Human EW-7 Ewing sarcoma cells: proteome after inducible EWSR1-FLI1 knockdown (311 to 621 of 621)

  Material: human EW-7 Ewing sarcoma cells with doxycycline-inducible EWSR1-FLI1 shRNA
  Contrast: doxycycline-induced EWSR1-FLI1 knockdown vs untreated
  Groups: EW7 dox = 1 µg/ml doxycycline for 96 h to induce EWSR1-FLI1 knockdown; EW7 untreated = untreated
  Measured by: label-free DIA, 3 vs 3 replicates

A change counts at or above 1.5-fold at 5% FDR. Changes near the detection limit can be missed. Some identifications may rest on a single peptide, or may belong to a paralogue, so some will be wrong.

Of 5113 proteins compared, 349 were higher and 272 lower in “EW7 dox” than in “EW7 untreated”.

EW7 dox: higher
symbol,accession,description,fold_change,consistent_replicates
TRMT11,Q7Z4G4,tRNA (guanine(10)-N(2))-methyltransferase TRMT11,1.8x,3/3
THNSL1,Q8IYQ7,Threonine synthase-like 1,1.8x,3/3
ATP2B3,Q16720,Plasma membrane calcium-transporting ATPase 3,1.8x,3/3
ATP1B1,P05026,Sodium/potassium-transporting ATPase subunit beta-1,1.8x,3/3
CD59,P13987,CD59 glycoprotein,1.8x,3/3
PLEKHO2,Q8TD55,Pleckstrin homology domain-containing family O member 2,1.8x,3/3
SRGAP1,Q7Z6B7,SLIT-ROBO Rho GTPase-activating protein 1,1.8x,3/3
TMLHE,Q9NVH6,"Trimethyllysine dioxygenase, mitochondrial",1.8x,3/3
GOLGA5,Q8TBA6,Golgin subfamily A member 5,1.8x,3/3
SOD2,P04179,"Superoxide dismutase [Mn], mitochondrial",1.8x,3/3
AK1,P00568,Adenylate kinase isoenzyme 1,1.8x,3/3
ITM2C,Q9NQX7,Integral membrane protein 2C,1.8x,3/3
UGDH,O60701,UDP-glucose 6-dehydrogenase,1.8x,3/3
ATP2B1,P20020,Plasma membrane calcium-transporting ATPase 1,1.8x,3/3
NUTF2,P61970,Nuclear transport factor 2,1.8x,3/3
SNRPC,P09234,U1 small nuclear ribonucleoprotein C,1.8x,3/3
RALB,P11234,Ras-related protein Ral-B,1.8x,3/3
ACADSB,P45954,"Short/branched chain specific acyl-CoA dehydrogenase, mitochondrial",1.8x,3/3
NCSTN,Q92542,Nicastrin,1.8x,3/3
PTCD3,Q96EY7,Small ribosomal subunit protein mS39,1.8x,3/3
GNG12,Q9UBI6,Guanine nucleotide-binding protein G(I)/G(S)/G(O) subunit gamma-12,1.8x,3/3
RHOC,P08134,Rho-related GTP-binding protein RhoC,1.8x,3/3
PAPSS2,O95340,Bifunctional 3'-phosphoadenosine 5'-phosphosulfate synthase 2,1.8x,3/3
FMO1,Q01740,Flavin-containing monooxygenase 1,1.8x,3/3
COL1A1,P02452,Collagen alpha-1(I) chain,1.8x,3/3
PRDX5,P30044,"Peroxiredoxin-5, mitochondrial",1.7x,3/3
HSD17B11,Q8NBQ5,Estradiol 17-beta-dehydrogenase 11,1.7x,3/3
PPM1H,Q9ULR3,Protein phosphatase 1H,1.7x,3/3
CLN3,Q13286,Battenin,1.7x,3/3
ALCAM,Q13740,CD166 antigen,1.7x,3/3
MXRA7,P84157,Matrix-remodeling-associated protein 7,1.7x,3/3
NIPSNAP1,Q9BPW8,Protein NipSnap homolog 1,1.7x,3/3
TXNRD2,Q9NNW7,"Thioredoxin reductase 2, mitochondrial",1.7x,3/3
KIF3A,Q9Y496,Kinesin-like protein KIF3A,1.7x,3/3
PFN2,P35080,Profilin-2,1.7x,3/3
CARD19,Q96LW7,Caspase recruitment domain-containing protein 19,1.7x,3/3
HMGCL,P35914,"Hydroxymethylglutaryl-CoA lyase, mitochondrial",1.7x,3/3
KCNAB2,Q13303,Voltage-gated potassium channel subunit beta-2,1.7x,3/3
PDK2,Q15119,"[Pyruvate dehydrogenase (acetyl-transferring)] kinase isozyme 2, mitochondrial",1.7x,3/3
DHRS4,Q9BTZ2,Dehydrogenase/reductase SDR family member 4,1.7x,3/3
PREP,P48147,Prolyl endopeptidase,1.7x,3/3
DOCK7,Q96N67,Dedicator of cytokinesis protein 7,1.7x,3/3
PON2,Q15165,Serum paraoxonase/arylesterase 2,1.7x,3/3
PDYN,P01213,Proenkephalin-B,1.7x,3/3
GBE1,Q04446,"1,4-alpha-glucan-branching enzyme",1.7x,3/3
QPRT,Q15274,Nicotinate-nucleotide pyrophosphorylase [carboxylating],1.7x,3/3
FTL,P02792,Ferritin light chain,1.7x,3/3
PTRHD1,Q6GMV3,Putative peptidyl-tRNA hydrolase PTRHD1,1.7x,3/3
IRF2BPL,Q9H1B7,Probable E3 ubiquitin-protein ligase IRF2BPL,1.7x,3/3
GBA1,P04062,Lysosomal acid glucosylceramidase,1.7x,3/3
SCARB2,Q14108,Lysosome membrane protein 2,1.7x,3/3
TUBA4A,P68366,Tubulin alpha-4A chain,1.7x,3/3
PTMS,P20962,Parathymosin,1.7x,3/3
GSTK1,Q9Y2Q3,Glutathione S-transferase kappa 1,1.7x,3/3
SYPL1,Q16563,Synaptophysin-like protein 1,1.7x,3/3
TES,Q9UGI8,Testin,1.7x,3/3
SHROOM2,Q13796,Protein Shroom2,1.7x,3/3
PRKACB,P22694,cAMP-dependent protein kinase catalytic subunit beta,1.7x,3/3
QSOX1,O00391,Sulfhydryl oxidase 1,1.7x,3/3
COX7C,P15954,"Cytochrome c oxidase subunit 7C, mitochondrial",1.7x,3/3
BRD1,O95696,Bromodomain-containing protein 1,1.7x,3/3
GSTZ1,O43708,Maleylacetoacetate isomerase,1.7x,3/3
PDLIM1,O00151,PDZ and LIM domain protein 1,1.7x,3/3
ACSS2,Q9NR19,"Acetyl-coenzyme A synthetase, cytoplasmic",1.7x,3/3
CEP192,Q8TEP8,Centrosomal protein of 192 kDa,1.7x,3/3
LAMP2,P13473,Lysosome-associated membrane glycoprotein 2,1.7x,3/3
AUH,Q13825,"Methylglutaconyl-CoA hydratase, mitochondrial",1.7x,3/3
NME4,O00746,"Nucleoside diphosphate kinase, mitochondrial",1.7x,3/3
ECH1,Q13011,"Delta(3,5)-Delta(2,4)-dienoyl-CoA isomerase, mitochondrial",1.7x,3/3
APOE,P02649,Apolipoprotein E,1.7x,3/3
STT3B,Q8TCJ2,Dolichyl-diphosphooligosaccharide--protein glycosyltransferase subunit STT3B,1.7x,3/3
LIN7C,Q9NUP9,Protein lin-7 homolog C,1.7x,3/3
CD47,Q08722,Leukocyte surface antigen CD47,1.7x,3/3
PDP1,Q9P0J1,"[Pyruvate dehydrogenase [acetyl-transferring]]-phosphatase 1, mitochondrial",1.7x,3/3
PCYOX1,Q9UHG3,Prenylcysteine oxidase 1,1.7x,3/3
MIOS,Q9NXC5,GATOR2 complex protein MIOS,1.7x,3/3
GLUD1,P00367,"Glutamate dehydrogenase 1, mitochondrial",1.6x,3/3
FLNB,O75369,Filamin-B,1.6x,3/3
ITGAV,P06756,Integrin alpha-V,1.6x,3/3
HSD17B8,Q92506,(3R)-3-hydroxyacyl-CoA dehydrogenase,1.6x,3/3
EPHB2,P29323,Ephrin type-B receptor 2,1.6x,3/3
SYT15,Q9BQS2,Synaptotagmin-15,1.6x,3/3
BRCC3,P46736,Lys-63-specific deubiquitinase BRCC36,1.6x,3/3
WBP2,Q969T9,WW domain-binding protein 2,1.6x,3/3
GATD3,P0DPI2,"Glutamine amidotransferase-like class 1 domain-containing protein 3, mitochondrial",1.6x,3/3
CBFB,Q13951,Core-binding factor subunit beta,1.6x,3/3
CRAT,P43155,Carnitine O-acetyltransferase,1.6x,3/3
CCDC9,Q9Y3X0,Coiled-coil domain-containing protein 9,1.6x,3/3
ACAA1,P09110,"3-ketoacyl-CoA thiolase, peroxisomal",1.6x,3/3
PBXIP1,Q96AQ6,Pre-B-cell leukemia transcription factor-interacting protein 1,1.6x,3/3
ABHD11,Q8NFV4,sn-1-specific diacylglycerol lipase ABHD11,1.6x,3/3
ALDH6A1,Q02252,"Methylmalonate-semialdehyde/malonate-semialdehyde dehydrogenase [acylating], mitochondrial",1.6x,3/3
SPECC1,Q5M775,Cytospin-B,1.6x,3/3
SYNE2,Q8WXH0,Nesprin-2,1.6x,3/3
SMAD2,Q15796,Mothers against decapentaplegic homolog 2,1.6x,3/3
CPT1A,P50416,"Carnitine O-palmitoyltransferase 1, liver isoform",1.6x,3/3
LNPEP,Q9UIQ6,Leucyl-cystinyl aminopeptidase,1.6x,3/3
ACADS,P16219,"Short-chain specific acyl-CoA dehydrogenase, mitochondrial",1.6x,3/3
RABGAP1,Q9Y3P9,Rab GTPase-activating protein 1,1.6x,3/3
C3,P01024,Complement C3,1.6x,3/3
MAVS,Q7Z434,Mitochondrial antiviral-signaling protein,1.6x,3/3
GNS,P15586,N-acetylglucosamine-6-sulfatase,1.6x,3/3
SUCLG2,Q96I99,"Succinate--CoA ligase [GDP-forming] subunit beta, mitochondrial",1.6x,3/3
ARFGAP2,Q8N6H7,ADP-ribosylation factor GTPase-activating protein 2,1.6x,3/3
RABGAP1L,Q5R372,Rab GTPase-activating protein 1-like,1.6x,3/3
CRTC3,Q6UUV7,CREB-regulated transcription coactivator 3,1.6x,3/3
XPNPEP3,Q9NQH7,Xaa-Pro aminopeptidase 3,1.6x,3/3
ANXA1,P04083,Annexin A1,1.6x,3/3
CYP51A1,Q16850,Lanosterol 14-alpha demethylase,1.6x,3/3
ALAD,P13716,Delta-aminolevulinic acid dehydratase,1.6x,3/3
TLE3,Q04726,Transducin-like enhancer protein 3,1.6x,3/3
MSI2,Q96DH6,RNA-binding protein Musashi homolog 2,1.6x,3/3
LAMA5,O15230,Laminin subunit alpha-5,1.6x,3/3
IDH2,P48735,"Isocitrate dehydrogenase [NADP], mitochondrial",1.6x,3/3
ZMIZ2,Q8NF64,Zinc finger MIZ domain-containing protein 2,1.6x,3/3
MAN2A1,Q16706,Alpha-mannosidase 2,1.6x,3/3
HAGH,Q16775,"Hydroxyacylglutathione hydrolase, mitochondrial",1.6x,3/3
GLB1,P16278,Beta-galactosidase,1.6x,3/3
AGO1,Q9UL18,Protein argonaute-1,1.6x,3/3
SAMD11,Q96NU1,Sterile alpha motif domain-containing protein 11,1.6x,3/3
ETFDH,Q16134,"Electron transfer flavoprotein-ubiquinone oxidoreductase, mitochondrial",1.6x,3/3
FSCN1,Q16658,Fascin,1.6x,3/3
PRCP,P42785,Lysosomal Pro-X carboxypeptidase,1.6x,3/3
ATP6V1A,P38606,V-type proton ATPase catalytic subunit A,1.6x,3/3
SLC30A9,Q6PML9,"Proton-coupled zinc antiporter SLC30A9, mitochondrial",1.6x,3/3
CDKN2AIPNL,Q96HQ2,CDKN2AIP N-terminal-like protein,1.6x,3/3
MME,P08473,Neprilysin,1.6x,3/3
CNN2,Q99439,Calponin-2,1.6x,3/3
ECE1,P42892,Endothelin-converting enzyme 1,1.6x,3/3
ANGEL2,Q5VTE6,Protein angel homolog 2,1.6x,3/3
LNPK,Q9C0E8,Endoplasmic reticulum junction formation protein lunapark,1.6x,3/3
EXD2,Q9NVH0,Exonuclease 3'-5' domain-containing protein 2,1.6x,3/3
RTF1,Q92541,RNA polymerase-associated protein RTF1 homolog,1.6x,3/3
ABHD6,Q9BV23,Monoacylglycerol lipase ABHD6,1.6x,3/3
LAMP1,P11279,Lysosome-associated membrane glycoprotein 1,1.6x,3/3
SLC2A13,Q96QE2,Proton myo-inositol cotransporter,1.6x,3/3
FLYWCH2,Q96CP2,FLYWCH family member 2,1.6x,3/3
PCYOX1L,Q8NBM8,Prenylcysteine oxidase 1-like,1.6x,3/3
RAB22A,Q9UL26,Ras-related protein Rab-22A,1.6x,3/3
TBX3,O15119,T-box transcription factor TBX3,1.6x,3/3
ABAT,P80404,"4-aminobutyrate aminotransferase, mitochondrial",1.6x,3/3
CRIM1,Q9NZV1,Cysteine-rich motor neuron 1 protein,1.6x,3/3
FKBP9,O95302,Peptidyl-prolyl cis-trans isomerase FKBP9,1.6x,3/3
DECR1,Q16698,"2,4-dienoyl-CoA reductase [(3E)-enoyl-CoA-producing], mitochondrial",1.6x,3/3
NECAP2,Q9NVZ3,Adaptin ear-binding coat-associated protein 2,1.6x,3/3
FRYL,O94915,Protein furry homolog-like,1.6x,3/3
ACTN4,O43707,Alpha-actinin-4,1.6x,3/3
GNAQ,P50148,Guanine nucleotide-binding protein G(q) subunit alpha,1.6x,3/3
ELP1,O95163,Elongator complex protein 1,1.6x,3/3
B3GLCT,Q6Y288,"Beta-1,3-glucosyltransferase",1.6x,3/3
VPS26B,Q4G0F5,Vacuolar protein sorting-associated protein 26B,1.6x,3/3
FUCA1,P04066,Tissue alpha-L-fucosidase,1.6x,3/3
DLGAP4,Q9Y2H0,Disks large-associated protein 4,1.6x,3/3
TTYH3,Q9C0H2,Protein tweety homolog 3,1.6x,3/3
ADAM15,Q13444,Disintegrin and metalloproteinase domain-containing protein 15,1.6x,3/3
L3HYPDH,Q96EM0,Trans-3-hydroxy-L-proline dehydratase,1.6x,3/3
NAPRT,Q6XQN6,Nicotinate phosphoribosyltransferase,1.5x,3/3
LYRM7,Q5U5X0,Complex III assembly factor LYRM7,1.5x,3/3
PIP4P2,Q8N4L2,"Type 2 phosphatidylinositol 4,5-bisphosphate 4-phosphatase",1.5x,3/3
CCDC88C,Q9P219,Protein Daple,1.5x,3/3
LIMA1,Q9UHB6,LIM domain and actin-binding protein 1,1.5x,3/3
STING1,Q86WV6,Stimulator of interferon genes protein,1.5x,3/3
ADGRG2,Q8IZP9,Adhesion G-protein coupled receptor G2,1.5x,3/3
CADM4,Q8NFZ8,Cell adhesion molecule 4,1.5x,3/3
CPNE4,Q96A23,Copine-4,1.5x,3/3
MRPL53,Q96EL3,Large ribosomal subunit protein mL53,1.5x,3/3
SRI,P30626,Sorcin,1.5x,3/3
CUEDC2,Q9H467,CUE domain-containing protein 2,1.5x,3/3
ARHGEF7,Q14155,Rho guanine nucleotide exchange factor 7,1.5x,3/3
TMEM165,Q9HC07,Putative divalent cation/proton antiporter TMEM165,1.5x,3/3
MAP1B,P46821,Microtubule-associated protein 1B,1.5x,3/3
LRBA,P50851,Lipopolysaccharide-responsive and beige-like anchor protein,1.5x,3/3
CRYZ,Q08257,Quinone oxidoreductase,1.5x,3/3
HPCAL1,P37235,Hippocalcin-like protein 1,1.5x,3/3
STAU2,Q9NUL3,Double-stranded RNA-binding protein Staufen homolog 2,1.5x,3/3
NAGK,Q9UJ70,N-acetyl-D-glucosamine kinase,1.5x,3/3
RBM23,Q86U06,Probable RNA-binding protein 23,1.5x,3/3
ITGB1,P05556,Integrin beta-1,1.5x,3/3
MPZL1,O95297,Myelin protein zero-like protein 1,1.5x,3/3
HEXA,P06865,Beta-hexosaminidase subunit alpha,1.5x,3/3
MYL6B,P14649,Myosin light chain 6B,1.5x,3/3
IGF2R,P11717,Cation-independent mannose-6-phosphate receptor,1.5x,3/3
STARD7,Q9NQZ5,"StAR-related lipid transfer protein 7, mitochondrial",1.5x,3/3
ATP2A2,P16615,Sarcoplasmic/endoplasmic reticulum calcium ATPase 2,1.5x,3/3
LANCL1,O43813,Glutathione S-transferase LANCL1,1.5x,3/3
CLEC14A,Q86T13,C-type lectin domain family 14 member A,1.5x,3/3
TXNRD1,Q16881,"Thioredoxin reductase 1, cytoplasmic",1.5x,3/3
EPHX1,P07099,Epoxide hydrolase 1,1.5x,3/3
MIF,P14174,Macrophage migration inhibitory factor,1.5x,3/3
KIF1A,Q12756,Kinesin-like protein KIF1A,1.5x,3/3
PEBP1,P30086,Phosphatidylethanolamine-binding protein 1,1.5x,3/3
DPYSL4,O14531,Dihydropyrimidinase-related protein 4,1.5x,3/3
VAMP2,P63027,Vesicle-associated membrane protein 2,1.5x,3/3
MCCC2,Q9HCC0,"Methylcrotonoyl-CoA carboxylase beta chain, mitochondrial",1.5x,3/3

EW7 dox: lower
gene_name,accession,protein,fold_change,consistent_replicates
ORC5,O43913,Origin recognition complex subunit 5,1.7x,3/3
MEF2D,Q14814,Myocyte-specific enhancer factor 2D,1.7x,3/3
SNCA,P37840,Alpha-synuclein,1.7x,3/3
TBC1D5,Q92609,TBC1 domain family member 5,1.7x,3/3
ZNF512B,Q96KM6,Zinc finger protein 512B,1.7x,3/3
MORF4L1,Q9UBU8,Mortality factor 4-like protein 1,1.7x,3/3
AFAP1,Q8N556,Actin filament-associated protein 1,1.7x,3/3
CLIP2,Q9UDT6,CAP-Gly domain-containing linker protein 2,1.6x,3/3
NOP2,P46087,28S rRNA (cytosine(4447)-C(5))-methyltransferase,1.6x,3/3
GMNN,O75496,Geminin,1.6x,3/3
LRPAP1,P30533,Alpha-2-macroglobulin receptor-associated protein,1.6x,3/3
GP2,P55259,Pancreatic secretory granule membrane major glycoprotein GP2,1.6x,3/3
RAB3A,P20336,Ras-related protein Rab-3A,1.6x,3/3
RRP7A,Q9Y3A4,Ribosomal RNA-processing protein 7 homolog A,1.6x,3/3
PHIP,Q8WWQ0,PH-interacting protein,1.6x,3/3
RPL22L1,Q6P5R6,Ribosomal protein eL22-like,1.6x,3/3
SP1,P08047,Transcription factor Sp1,1.6x,3/3
HMGN1,P05114,Non-histone chromosomal protein HMG-14,1.6x,3/3
SMARCA5,O60264,SWI/SNF-related matrix-associated actin-dependent regulator of chromatin subfamily A member 5,1.6x,3/3
PJA2,O43164,E3 ubiquitin-protein ligase Praja-2,1.6x,3/3
CEBPZ,Q03701,CCAAT/enhancer-binding protein zeta,1.6x,3/3
MDC1,Q14676,Mediator of DNA damage checkpoint protein 1,1.6x,3/3
AURKB,Q96GD4,Aurora kinase B,1.6x,3/3
IRS2,Q9Y4H2,Insulin receptor substrate 2,1.6x,3/3
C19orf53,Q9UNZ5,Leydig cell tumor 10 kDa protein homolog,1.6x,3/3
EZH1,Q92800,Histone-lysine N-methyltransferase EZH1,1.6x,3/3
ZMYM3,Q14202,Zinc finger MYM-type protein 3,1.6x,3/3
CBX8,Q9HC52,Chromobox protein homolog 8,1.6x,3/3
MYBBP1A,Q9BQG0,Myb-binding protein 1A,1.6x,3/3
H3C15,Q71DI3,Histone H3.2,1.6x,3/3
INCENP,Q9NQS7,Inner centromere protein,1.6x,3/3
TLK2,Q86UE8,Serine/threonine-protein kinase tousled-like 2,1.6x,3/3
ZNF326,Q5BKZ1,DBIRD complex subunit ZNF326,1.6x,3/3
EPHB1,P54762,Ephrin type-B receptor 1,1.6x,3/3
CHRAC1,Q9NRG0,Chromatin accessibility complex protein 1,1.6x,3/3
TBL3,Q12788,Transducin beta-like protein 3,1.6x,3/3
ADO,Q96SZ5,2-aminoethanethiol dioxygenase,1.6x,3/3
DDX49,Q9Y6V7,Probable ATP-dependent RNA helicase DDX49,1.6x,3/3
PRC1,O43663,Protein regulator of cytokinesis 1,1.6x,3/3
TOP3B,O95985,DNA topoisomerase 3-beta-1,1.6x,3/3
TUBG1,P23258,Tubulin gamma-1 chain,1.6x,3/3
DIMT1,Q9UNQ2,Dimethyladenosine transferase,1.6x,3/3
GNL2,Q13823,Nucleolar GTP-binding protein 2,1.6x,3/3
SEPTIN5,Q99719,Septin-5,1.6x,3/3
DDX24,Q9GZR7,ATP-dependent RNA helicase DDX24,1.6x,3/3
H1-2,P16403,Histone H1.2,1.6x,3/3
SMARCE1,Q969G3,SWI/SNF-related matrix-associated actin-dependent regulator of chromatin subfamily E member 1,1.6x,3/3
TOP1,P11387,DNA topoisomerase 1,1.6x,3/3
BCL2L12,Q9HB09,Bcl-2-like protein 12,1.6x,3/3
HDAC2,Q92769,Histone deacetylase 2,1.6x,3/3
CHD1,O14646,Chromodomain-helicase-DNA-binding protein 1,1.6x,3/3
MCTP2,Q6DN12,Multiple C2 and transmembrane domain-containing protein 2,1.6x,3/3
DNAJC2,Q99543,DnaJ homolog subfamily C member 2,1.6x,3/3
ZFYVE16,Q7Z3T8,Zinc finger FYVE domain-containing protein 16,1.6x,3/3
MAPT,P10636,Microtubule-associated protein tau,1.6x,3/3
KRTCAP2,Q8N6L1,Dolichyl-diphosphooligosaccharide--protein glycosyltransferase subunit KCP2,1.6x,3/3
MTA2,O94776,Metastasis-associated protein MTA2,1.6x,3/3
RCC1,P18754,Regulator of chromosome condensation,1.6x,3/3
BRIX1,Q8TDN6,Ribosome biogenesis protein BRX1 homolog,1.6x,3/3
DDX54,Q8TDD1,ATP-dependent RNA helicase DDX54,1.6x,3/3
ALOX5,P09917,Polyunsaturated fatty acid 5-lipoxygenase,1.6x,3/3
COX15,Q7KZN9,Heme A synthase COX15,1.6x,3/3
CCDC137,Q6PK04,Coiled-coil domain-containing protein 137,1.6x,3/3
MED14,O60244,Mediator of RNA polymerase II transcription subunit 14,1.6x,3/3
ARMC6,Q6NXE6,Armadillo repeat-containing protein 6,1.6x,3/3
EHD4,Q9H223,EH domain-containing protein 4,1.6x,3/3
ASNS,P08243,Asparagine synthetase [glutamine-hydrolyzing],1.6x,3/3
GLCCI1,Q86VQ1,Glucocorticoid-induced transcript 1 protein,1.6x,3/3
TPM1,P09493,Tropomyosin alpha-1 chain,1.6x,3/3
DDX51,Q8N8A6,ATP-dependent RNA helicase DDX51,1.6x,3/3
NPM3,O75607,Nucleoplasmin-3,1.5x,3/3
ARID2,Q68CP9,AT-rich interactive domain-containing protein 2,1.5x,3/3
SRP68,Q9UHB9,Signal recognition particle subunit SRP68,1.5x,3/3
SMPDL3B,Q92485,Acid sphingomyelinase-like phosphodiesterase 3b,1.5x,3/3
H4C1,P62805,Histone H4,1.5x,3/3
RACGAP1,Q9H0H5,Rac GTPase-activating protein 1,1.5x,3/3
DDX18,Q9NVP1,ATP-dependent RNA helicase DDX18,1.5x,3/3
PPP1R14B,Q96C90,Protein phosphatase 1 regulatory subunit 14B,1.5x,3/3
CDC42EP1,Q00587,Cdc42 effector protein 1,1.5x,3/3
RPS26,P62854,Small ribosomal subunit protein eS26,1.5x,3/3
RBBP4,Q09028,Histone-binding protein RBBP4,1.5x,3/3
DDX56,Q9NY93,Probable ATP-dependent RNA helicase DDX56,1.5x,3/3
UTP15,Q8TED0,U3 small nucleolar RNA-associated protein 15 homolog,1.5x,3/3
WDR36,Q8NI36,WD repeat-containing protein 36,1.5x,3/3
BLTP3A,Q6BDS2,Bridge-like lipid transfer protein family member 3A,1.5x,3/3
RSL24D1,Q9UHA3,Probable ribosome biogenesis protein RLP24,1.5x,3/3
EZH2,Q15910,Histone-lysine N-methyltransferase EZH2,1.5x,3/3
IFRD2,Q12894,Interferon-related developmental regulator 2,1.5x,3/3
NACA4P,Q9BZK3,Putative nascent polypeptide-associated complex subunit alpha-like protein,1.5x,3/3
URB1,O60287,Nucleolar pre-ribosomal-associated protein 1,1.5x,3/3
SMARCB1,Q12824,SWI/SNF-related matrix-associated actin-dependent regulator of chromatin subfamily B member 1,1.5x,3/3
MAU2,Q9Y6X3,MAU2 chromatid cohesion factor homolog,1.5x,3/3
TXLNA,P40222,Alpha-taxilin,1.5x,3/3
TOX4,O94842,TOX high mobility group box family member 4,1.5x,3/3
CYRIA,Q9H0Q0,CYFIP-related Rac1 interactor A,1.5x,3/3
SLC16A3,O15427,Monocarboxylate transporter 4,1.5x,3/3
HERC5,Q9UII4,E3 ISG15--protein ligase HERC5,1.5x,3/3
ADNP,Q9H2P0,Activity-dependent neuroprotector homeobox protein,1.5x,3/3
TBR1,Q16650,T-box brain protein 1,1.5x,3/3
RBM28,Q9NW13,RNA-binding protein 28,1.5x,3/3
H3C1,P68431,Histone H3.1,1.5x,3/3
RRP9,O43818,U3 small nucleolar RNA-interacting protein 2,1.5x,3/3
CAD,P27708,Multifunctional protein CAD,1.5x,3/3
NBN,O60934,Nibrin,1.5x,3/3
EBNA1BP2,Q99848,Probable rRNA-processing protein EBP2,1.5x,3/3
CYP2S1,Q96SQ9,Cytochrome P450 2S1,1.5x,3/3
ZC3H8,Q8N5P1,Zinc finger CCCH domain-containing protein 8,1.5x,3/3
SRPK1,Q96SB4,SRSF protein kinase 1,1.5x,3/3
NOLC1,Q14978,Nucleolar and coiled-body phosphoprotein 1,1.5x,3/3
RRP12,Q5JTH9,RRP12-like protein,1.5x,3/3
F10,P00742,Coagulation factor X,1.5x,3/3
NSD2,O96028,Histone-lysine N-methyltransferase NSD2,1.5x,3/3
GPN3,Q9UHW5,GPN-loop GTPase 3,1.5x,3/3
PPHLN1,Q8NEY8,Periphilin-1,1.5x,3/3
RPS15,P62841,Small ribosomal subunit protein uS19,1.5x,3/3
FEN1,P39748,Flap endonuclease 1,1.5x,3/3
SRPK2,P78362,SRSF protein kinase 2,1.5x,3/3